## TG O-16:0_16:0_22:4

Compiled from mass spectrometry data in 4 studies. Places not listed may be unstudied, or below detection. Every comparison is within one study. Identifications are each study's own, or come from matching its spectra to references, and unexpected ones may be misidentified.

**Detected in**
• liver (Mus musculus) [2 studies]
• bone (Homo sapiens) [1 study]
• liver tumor (Mus musculus) [1 study]
• bone marrow-derived macrophages (Mus musculus) [1 study]